Title: HexCer 18:1;O2/14:0

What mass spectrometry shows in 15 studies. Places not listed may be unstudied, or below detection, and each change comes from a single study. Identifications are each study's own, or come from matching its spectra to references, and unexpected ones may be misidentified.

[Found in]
  blood plasma (Homo sapiens) — 2 studies
  HEK293 cells (Homo sapiens) — 1 study
  liver (Homo sapiens) — 1 study
  urine (Homo sapiens) — 1 study
  dermal fibroblasts (Homo sapiens) — 1 study
  esophagus (Homo sapiens) — 1 study
  MCF-7 cells (Homo sapiens) — 1 study
  T-47D cells (Homo sapiens) — 1 study
  feces (Homo sapiens) — 1 study
  A549 cells (Homo sapiens) — 1 study
  T3M4 cells (Homo sapiens) — 1 study
  C2C12 cells (Mus musculus) — 1 study
  liver (Mus musculus) — 1 study
  liver tumor (Mus musculus) — 1 study
  mPDAC1 cells (Mus musculus) — 1 study
  pancreatic cancer cells (Mus musculus) — 1 study

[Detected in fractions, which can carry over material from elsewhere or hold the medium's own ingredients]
  SH-SY5Y cells, endolysosomes (Homo sapiens) — 1 study

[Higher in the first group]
  pansteatitis vs healthy, in males, in adipose tissue of wild-caught male Mozambique tilapia from Loskop Dam: 15-fold (n=9)
  lauric acid-rich diet vs normal chow, both with vehicle, in plasma of female mice with experimental autoimmune encephalomyelitis: 30-fold (n=9)
  TLR9 ligand (48 h) vs untreated, in bone marrow-derived macrophages from male C57BL/6J mice: quantified only in TLR9 (n=4)
  TLR7 ligand (24 h) vs untreated, in bone marrow-derived macrophages differentiated in culture from C57BL/6J mice: quantified only in TLR7 24 h (n=4)
  TLR9 ligand (24 h) vs untreated, in bone marrow-derived macrophages differentiated in culture from C57BL/6J mice: quantified only in TLR9 24 h (n=4)
  TLR2 ligand (48 h) vs untreated, in bone marrow-derived macrophages from C57BL/6J mice: quantified only in WT TLR2 (n=4)
  TLR9 ligand (48 h) vs untreated, in bone marrow-derived macrophages from C57BL/6J mice: quantified only in WT TLR9 (n=4)
  lipid-depleted vs lipid-replete serum, in RPMI, in KrasG12D; Trp53-null mouse pancreatic ductal adenocarcinoma cells (mPDAC1) cultured in RPMI-1640: 3.5-fold (n=3)

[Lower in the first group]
  NRF2 Neh4,5 mutant vs luciferase construct, both with doxycycline, in human A549 lung cancer cells with doxycycline-inducible NRF2 shRNA and rescue construct: 1.6-fold (n=4)
  esophageal adenocarcinoma vs healthy normal esophagus, in esophageal biopsy tissue from patients: 7.8-fold (n=10)
  giredestrant (1 nM, 7 days) vs DMSO, in human MCF-7 breast cancer cells: 2-fold (n=4)
  giredestrant plus palbociclib (7 days) vs DMSO, in human MCF-7 breast cancer cells: 2.1-fold (n=4)